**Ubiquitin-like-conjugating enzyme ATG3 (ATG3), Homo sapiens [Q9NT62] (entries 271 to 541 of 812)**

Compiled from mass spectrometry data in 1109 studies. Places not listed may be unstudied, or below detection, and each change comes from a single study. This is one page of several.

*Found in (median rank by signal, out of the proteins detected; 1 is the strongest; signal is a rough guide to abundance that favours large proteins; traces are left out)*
  QBI-293 cells — no. 2200 of 7000 (1 study)
  substantia nigra — no. 1900 of 5000 (2 studies, 1300 to 2400)
  middle temporal gyrus — no. 1500 of 3200 (1 study)
  myotubes — no. 1800 of 4800 (1 study)
  keratinocytes — no. 1700 of 4100 (6 studies, 1400 to 2100)
  OECM-1 cells — no. 2200 of 6700 (1 study)
  lung microvascular endothelial cells — no. 1800 of 4600 (1 study)
  sonicate fluid — no. 1400 of 2700 (1 study)
  KG-1a cells — no. 2100 of 6000 (1 study)
  BT-474 cells — no. 2000 of 5800 (4 studies, 1700 to 2900)
  semen — no. 1100 of 1800 (1 study)
  skin fibroblasts — no. 1700 of 4100 (9 studies, middle half 1400 to 1900)
  HUVEC-CS cells — no. 2100 of 5900 (1 study)
  WaGa cells (Homo sapiens with Merkel cell polyomavirus) — no. 1700 of 4200 (1 study)
  1BR3-hTERT cells — no. 2300 of 7400 (1 study)
  SeAx cells — no. 1600 of 3500 (1 study)
  glioblastoma stem cells — no. 1600 of 3400 (1 study)
  pancreatic islets — no. 1800 of 4700 (3 studies, 1600 to 3000)
  iPSC-derived macrophages — no. 1800 of 4500 (4 studies, 980 to 3600)
  granulosa cells — no. 1700 of 4000 (4 studies, 1600 to 1800)
  patient-derived glioblastoma cells — no. 1700 of 4100 (1 study)
  HAP1 cells — no. 2300 of 7100 (10 studies, middle half 1800 to 2800)
  H1975 cells — no. 1500 of 3000 (1 study)
  NALM-6 cells — no. 2500 of 8100 (1 study)
  CD8+ CAR-T cells — no. 2200 of 6400 (1 study)
  MCF-7 cells — no. 1900 of 4800 (26 studies, middle half 1500 to 2300)
  MDA-MB-468 cells — no. 2000 of 5600 (5 studies, 1800 to 2700)
  cardiac endothelial cells — no. 2500 of 8400 (1 study)
  decidua — no. 1200 of 1900 (1 study)
  CD8+ T cells — no. 1400 of 2600 (3 studies, 1100 to 1700)
  glioblastoma cells — no. 1900 of 5000 (6 studies, 1300 to 2900)
  Patu-T cells — no. 1400 of 2800 (1 study)
  OE33 cells — no. 1700 of 3700 (1 study)
  LPS141 cells — no. 2200 of 6600 (1 study)
  Huh7 xenograft tumor (Homo sapiens with Mus musculus) — no. 1800 of 4400 (1 study)
  SD-1 cells — no. 2100 of 5700 (1 study)
  jejunal enteroids — no. 2300 of 6700 (1 study)
  LM2 cells — no. 2400 of 7400 (1 study)
  Tig120 fibroblasts — no. 1600 of 3500 (1 study)
  RPTEC/TERT1 cells — no. 1600 of 3300 (2 studies)
  cultured breast cell line — no. 2300 of 6900 (1 study)
  kidney endothelial cells — no. 2500 of 8500 (1 study)
  adrenal medulla — no. 1400 of 2400 (1 study)
  HEK293 cells — no. 2300 of 6700 (38 studies, middle half 1500 to 2800)
  AC16 cells (Homo sapiens with Severe acute respiratory syndrome coronavirus 2) — no. 1800 of 4400 (1 study)
  placenta barrier model — no. 2300 of 7000 (1 study)
  iPSC-derived neurons — no. 2300 of 6900 (5 studies, 1900 to 3000)
  SET-2 cells — no. 2100 of 5900 (1 study)
  iPSC-derived midbrain progenitor cells — no. 2300 of 6700 (1 study)
  aortic endothelial cells — no. 2200 of 6100 (2 studies, 1800 to 2500)
  BE(2)-C cells — no. 2100 of 5400 (2 studies, 1300 to 2800)
  left ventricle myocardium — no. 1400 of 2700 (1 study)
  infrarenal aorta — no. 1400 of 2300 (1 study)
  MKL-1 cells (Homo sapiens with Merkel cell polyomavirus) — no. 1800 of 3900 (1 study)
  IMR-90 cells — no. 2400 of 7500 (1 study)
  A549-ACE2 cells (Homo sapiens with Severe acute respiratory syndrome coronavirus 2) — no. 2100 of 5700 (3 studies, 1800 to 2400)
  imBMEP-A cells — no. 1700 of 3500 (1 study)
  CD4+CCR6+ T cells — no. 2000 of 5000 (1 study)
  T24 cells — no. 1900 of 4400 (4 studies, 1400 to 1900)
  pancreatic tumor — no. 2600 of 8200 (2 studies, 2100 to 3000)
  induced pluripotent stem cells — no. 2500 of 7700 (15 studies, middle half 1900 to 3900)
  mitral valve — no. 1500 of 3000 (1 study)
  GP2d cells — no. 2200 of 6200 (1 study)
  LUHMES cells — no. 1900 of 4700 (2 studies, 1600 to 2300)
  double-positive cells — no. 2100 of 5800 (1 study)
  mesenchymal stem cells — no. 2200 of 6300 (3 studies, 2000 to 2700)
  memory T cells — no. 2100 of 5500 (1 study)
  intestine — no. 1300 of 2200 (1 study)
  AML blasts — no. 2200 of 5800 (2 studies, 1800 to 2600)
  293T cells — no. 2100 of 5400 (2 studies, 1600 to 2500)
  EGI-1 cells — no. 2200 of 5800 (1 study)
  H9 embryonic stem cells — no. 1900 of 4600 (1 study)
  DLD-1 cells — no. 2100 of 5600 (6 studies, 1800 to 3000)
  MCF10A cells — no. 2200 of 6000 (8 studies, middle half 1900 to 2700)
  tumor pericytes — no. 2100 of 5600 (1 study)
  prefrontal cortex — no. 2700 of 8500 (1 study)
  heart left ventricle — no. 2100 of 5500 (3 studies, 1400 to 2800)
  metastatic pancreatic ductal adenocarcinoma tumor — no. 2400 of 7000 (1 study)
  HFF-1 cells — no. 2000 of 4700 (4 studies, 1900 to 2400)
  A549 cells (Homo sapiens with Influenza B virus) — no. 2100 of 5300 (1 study)
  BxPC-3 cells — no. 1700 of 3400 (2 studies)
  293T cells (Homo sapiens with Severe acute respiratory syndrome coronavirus 2) — no. 2500 of 7600 (1 study)
  tumor — no. 2300 of 6200 (1 study)
  cancer cell lines — no. 2400 of 6600 (1 study)
  lentoid bodies — no. 2700 of 8700 (1 study)
  BT-549 cells — no. 2200 of 5900 (4 studies, 2000 to 2800)
  143B cells — no. 2000 of 4500 (1 study)
  SW480 cells — no. 2500 of 7400 (6 studies, 1200 to 3100)
  PANC-1 and stellate cell co-culture — no. 1400 of 2200 (1 study)
  colorectal tumor — no. 2300 of 6100 (3 studies, 2000 to 2700)
  neurons — no. 2200 of 5800 (1 study)
  A549 cells — no. 2400 of 6500 (23 studies, middle half 2000 to 2600)
  SCC13 cells — no. 1900 of 4400 (1 study)
  RCC4 cells — no. 2300 of 6300 (1 study)
  A1847 cells — no. 1900 of 4400 (1 study)
  iPSC-derived endothelial cells — no. 2400 of 6700 (1 study)
  SEM cells — no. 2700 of 8100 (1 study)
  right ventricle myocardium — no. 1500 of 2600 (1 study)
  T-REx-293 cells — no. 2500 of 7100 (2 studies, 2400 to 2500)
  HUVEC — no. 2400 of 6500 (5 studies, 2000 to 2700)
  A549-ACE2 cells — no. 2200 of 5700 (3 studies, 1800 to 2600)
  A549-ACE2 cells (Homo sapiens with Severe acute respiratory syndrome-related coronavirus) — no. 2200 of 5700 (1 study)
  parietal cortex — no. 1800 of 3700 (1 study)
  ME-1 cells — no. 2300 of 5800 (1 study)
  oral squamous cell carcinoma — no. 2000 of 4600 (1 study)
  CD34+ bone marrow cells — no. 1900 of 4100 (1 study)
  RC-K8 cells — no. 2600 of 7800 (1 study)
  MEL202 R625G-DEG cells — no. 2700 of 7900 (1 study)
  meibomian gland carcinoma cells — no. 1800 of 3800 (1 study)
  cultured adipocytes — no. 2300 of 6000 (1 study)
  NCI-H292 cells — no. 2300 of 6000 (1 study)
  melanoma tumor — no. 1600 of 2700 (1 study)
  aortic smooth muscle cells — no. 2200 of 5300 (1 study)
  T cells — no. 1800 of 3700 (5 studies, 670 to 2500)
  neuroepithelial stem cells — no. 1700 of 3200 (1 study)
  92-1 cells — no. 1600 of 2900 (1 study)
  astrocytes — no. 1900 of 4000 (3 studies, 1500 to 3800)
  diffuse intrinsic pontine glioma cells — no. 1500 of 2600 (1 study)
  ECRF24 cells — no. 1700 of 3300 (1 study)
  naive T cells — no. 2200 of 5400 (1 study)
  A549 cells (Homo sapiens with Severe acute respiratory syndrome coronavirus 2) — no. 1900 of 4100 (4 studies, 1700 to 2200)
  lung — no. 2300 of 5800 (5 studies, 2100 to 2700)
  HCT116 cells — no. 2300 of 5700 (29 studies, middle half 1800 to 2700)
  iris — no. 1600 of 2800 (1 study)
  pancreatic neuroendocrine neoplasm — no. 2600 of 7000 (1 study)
  Huh-7 Lunet cells — no. 1600 of 2700 (1 study)
  high-grade glioma — no. 1800 of 3500 (2 studies, 1600 to 2000)
  coronary artery endothelial cells — no. 2100 of 4700 (3 studies, 1500 to 2200)
  SNU-423 cells — no. 2500 of 6600 (1 study)
  SK-N-BE(2) cells — no. 2500 of 6600 (2 studies, 1700 to 3300)
  CCRF-CEM cells — no. 1900 of 3600 (1 study)
  intestinal organoid monolayers (Homo sapiens with microbial community) — no. 2400 of 6300 (1 study)
  PeTa cells — no. 1900 of 3700 (1 study)
  OVCAR-3 cells — no. 2900 of 8700 (2 studies, 1700 to 4100)
  head and neck squamous cell carcinoma tumor — no. 3000 of 9200 (1 study)
  medulloblastoma — no. 2700 of 7700 (2 studies, 2300 to 3100)
  IGROV1 cells — no. 2200 of 5200 (1 study)
  LS174T cells — no. 2100 of 4700 (2 studies, 1800 to 2500)
  Kasumi-1 cells — no. 2100 of 4500 (3 studies, 1500 to 2200)
  HPB-ALL cells — no. 1800 of 3200 (1 study)
  thymus — no. 1700 of 3100 (1 study)
  breast tumor — no. 2100 of 4500 (4 studies, 1300 to 3600)
  embryoid bodies — no. 2600 of 7200 (1 study)
  cerebral cortex — no. 2300 of 5500 (4 studies, 2300 to 2800)
  skin — no. 1900 of 3700 (5 studies, 1400 to 2300)
  KGN cells — no. 2000 of 4100 (3 studies, 1600 to 2300)
  olfactory neuroepithelial cells — no. 1700 of 2900 (1 study)
  OVSAHO cells — no. 2200 of 5000 (1 study)
  A549-hACE2 cells (Homo sapiens with Severe acute respiratory syndrome coronavirus 2) — no. 2600 of 6700 (1 study)
  neural stem cells — no. 2900 of 8400 (2 studies, 2400 to 3400)
  SUP-T1 cells — no. 1600 of 2700 (2 studies, 1400 to 1900)
  MUTZ-3 cells — no. 2000 of 4200 (1 study)
  myocardium — no. 2400 of 6000 (1 study)
  PEER cells — no. 1800 of 3400 (1 study)
  P12-ICHIKAWA cells — no. 1800 of 3300 (1 study)
  peripheral blood leukemia cells — no. 2400 of 5600 (3 studies, 1900 to 2500)
  MKN45 cells — no. 1600 of 2400 (1 study)
  dorsolateral prefrontal cortex — no. 1700 of 2800 (1 study)
  HEK293T cells (Homo sapiens with Severe acute respiratory syndrome coronavirus 2) — no. 2300 of 5200 (1 study)
  adipose-derived stem cells — no. 1800 of 3100 (1 study)
  AsPC-1 cells — no. 2300 of 5300 (2 studies, 1900 to 2800)
  WM-266-4 cells — no. 1600 of 2500 (1 study)
  premotor cortex — no. 1900 of 3700 (1 study)
  colon goblet cells — no. 2600 of 6800 (1 study)
  white matter — no. 1800 of 3100 (4 studies, 780 to 2500)
  NB1 cells — no. 2900 of 8300 (2 studies, 1700 to 4200)
  blood outgrowth endothelial cells — no. 2900 of 8300 (1 study)
  Caco-2 cells — no. 2400 of 5700 (4 studies, 2100 to 3600)
  pelvis — no. 2400 of 5400 (1 study)
  exocrine pancreas parenchyma — no. 2500 of 5900 (1 study)
  ovarian clear cell carcinoma cells — no. 2500 of 6100 (1 study)
  patient-derived tumoroids — no. 2600 of 6600 (1 study)
  HEK293 Flp-In cells — no. 2900 of 8400 (1 study)
  SH-SY5Y cells — no. 2800 of 7500 (13 studies, middle half 2200 to 3300)
  Flp-In T-REx 293 cells — no. 2900 of 8300 (1 study)
  JeKo-1 cells — no. 2400 of 5500 (1 study)
  bone marrow plasma cells — no. 2300 of 4900 (2 studies, 2200 to 2300)
  PNT1A cells — no. 2300 of 5300 (1 study)
  induced neurons — no. 2600 of 6400 (5 studies, 1700 to 4600)
  MDA-MB-231 cells — no. 2200 of 4900 (29 studies, middle half 1700 to 2500)
  stem cell-derived cardiomyocyte aggregates — no. 2000 of 4000 (1 study)
  LOUCY cells — no. 2000 of 3600 (1 study)
  epidermis of skin equivalent — no. 2000 of 3700 (1 study)
  cerebellum — no. 1900 of 3400 (2 studies, 1700 to 2100)
  prostate cancer cells — no. 3000 of 8400 (2 studies, 1800 to 4100)
  iPSC-derived astrocytes (Homo sapiens with JC polyomavirus) — no. 2800 of 7600 (1 study)
  ALL-SIL cells — no. 1900 of 3300 (1 study)
  KARPAS-45 cells — no. 1900 of 3400 (1 study)
  left ventricle — no. 2300 of 5000 (5 studies, 2100 to 2500)
  esophageal epithelium — no. 1600 of 2500 (1 study)
  786-O cells — no. 1500 of 2200 (1 study)
  iPSC-derived midbrain dopaminergic neurons — no. 2700 of 6800 (2 studies, 2100 to 3300)
  A549-hACE2 cells — no. 2700 of 6700 (1 study)
  epithelium overlying fibroblastic foci — no. 1600 of 2500 (1 study)
  tonsil — no. 2300 of 5000 (1 study)
  colorectal adenoma — no. 2400 of 5200 (2 studies, 2000 to 2700)
  colon mucosa — no. 2100 of 4200 (3 studies, 1600 to 2400)
  prostate — no. 2200 of 4700 (2 studies, 1700 to 2800)
  melanoma — no. 2800 of 7300 (3 studies, 1800 to 2900)
  cardiac organoids — no. 2400 of 5200 (2 studies, 1900 to 2900)
  CD3+ T cells — no. 1800 of 3100 (1 study)
  ovarian tumor — no. 2800 of 7300 (3 studies, 2800 to 2900)
  Huh7 cells (Homo sapiens with SARS coronavirus) — no. 2600 of 6500 (1 study)
  EBC-1 cells — no. 2300 of 5000 (2 studies, 1600 to 3100)
  motor cortex — no. 1800 of 3000 (1 study)
  iPSC-derived neuronal cells — no. 2900 of 7600 (1 study)
  anterior lens capsule — no. 2400 of 5500 (1 study)
  neural progenitor cells — no. 2800 of 7300 (3 studies, 2200 to 3600)
  left atrium — no. 2400 of 5300 (1 study)
  pleura — no. 2500 of 5500 (1 study)
  ERα-CALUX cells — no. 2300 of 4700 (1 study)
  colon — no. 2200 of 4400 (3 studies, 2000 to 2300)
  H226 cells — no. 1900 of 3100 (1 study)
  colon submucosa/wall — no. 1800 of 3000 (1 study)
  UMRC-2 cells — no. 1600 of 2400 (1 study)
  olfactory bulb — no. 1700 of 2700 (1 study)
  A-498 cells — no. 2400 of 5300 (2 studies, 2100 to 2800)
  HepG2 cells — no. 2800 of 7000 (16 studies, middle half 2300 to 4000)
  SK-MEL-2 cells — no. 2700 of 6600 (1 study)
  HFFF-TERT fibroblasts (Homo sapiens with human cytomegalovirus) — no. 2500 of 5800 (1 study)
  adipocytes — no. 1900 of 3000 (1 study)
  MOLT-16 cells — no. 1900 of 3400 (1 study)
  DU145 cells — no. 2600 of 6200 (2 studies, 2400 to 2900)
  iPSC-derived cardiomyocyte differentiation culture — no. 2200 of 4400 (1 study)
  cultured cancer cells — no. 3100 of 8300 (1 study)
  lung tumor — no. 2300 of 4700 (5 studies, 1400 to 2600)
  primary hepatocytes — no. 2500 of 5400 (2 studies, 2200 to 2800)
  HK-2 cells — no. 2300 of 4600 (2 studies, 2200 to 2400)
  A549 cells (Homo sapiens with Influenza A virus) — no. 2500 of 5600 (3 studies, 2200 to 2700)
  occipital cortex — no. 2100 of 3800 (1 study)
  kidney — no. 2100 of 3900 (3 studies, 2100 to 2400)
  CD8+ T cell clones — no. 1800 of 2800 (1 study)
  MCF7 and T47D cells — no. 2900 of 7400 (1 study)
  ARPE-19 cells — no. 2800 of 6600 (2 studies, 2600 to 2900)
  HSB-2 cells — no. 2000 of 3300 (1 study)
  LGG275 astrocytoma cells — no. 2500 of 5300 (1 study)
  HFF-1 cells (Homo sapiens with Monkeypox virus) — no. 1900 of 3000 (1 study)
  SW480 and SW620 cells — no. 2100 of 3700 (1 study)
  RD cells (Homo sapiens with Enterovirus A71) — no. 1700 of 2600 (1 study)
  telencephalic organoids — no. 2600 of 5900 (1 study)
  aortic valve — no. 2100 of 3800 (1 study)
  Caco-2 cells (Homo sapiens with Severe acute respiratory syndrome coronavirus 2) — no. 2400 of 5100 (4 studies, 2000 to 3400)
  pancreatic duct-like organoids — no. 2500 of 5200 (2 studies, 2000 to 2900)
  H4 cells — no. 2500 of 5100 (1 study)
  Huh7 cells (Homo sapiens with Severe acute respiratory syndrome coronavirus 2) — no. 2600 of 5900 (2 studies, 2000 to 3300)
  trophectoderm stem cells — no. 1900 of 3000 (1 study)
  meninges — no. 1900 of 3100 (1 study)
  retinal pigment epithelium — no. 2900 of 7100 (1 study)
  dentate gyrus — no. 2400 of 4900 (1 study)
  endothelial cells — no. 2300 of 4300 (1 study)
  THP-1 macrophages (Homo sapiens with Vaccinia virus) — no. 2900 of 7200 (1 study)
  peripheral blood leukocytes — no. 2200 of 4100 (1 study)
  right atrium — no. 2500 of 5200 (2 studies)
  2102Ep cells — no. 2000 of 3200 (1 study)
  SW48 cells — no. 2000 of 3400 (1 study)
  Huh7 cells — no. 3000 of 7400 (9 studies, middle half 1500 to 3300)
  iPSC-derived neural cells — no. 3200 of 8300 (1 study)
  myoblasts — no. 2000 of 3400 (1 study)
  intermediate monocytes — no. 2200 of 4100 (1 study)
  TT cells — no. 3100 of 8100 (1 study)
  451Lu cells — no. 2200 of 4000 (1 study)
  Merkel cell carcinoma xenograft tumor (Homo sapiens with Mus musculus) — no. 3600 of 11000 (1 study)
  brown adipocytes — no. 1900 of 3100 (1 study)
  CD4+ CAR-T cells — no. 2500 of 5100 (1 study)
  medulloblastoma tumor — no. 3200 of 8300 (1 study)
  choroid plexus organoids — no. 2800 of 6300 (1 study)
  pancreatic stroma — no. 2600 of 5300 (1 study)
  synovial membrane — no. 2900 of 7000 (1 study)
  liver — no. 2500 of 4900 (13 studies, middle half 2200 to 2600)
  myoblasts (Homo sapiens with Zika virus) — no. 2000 of 3300 (1 study)
  paraganglioma — no. 2100 of 3500 (1 study)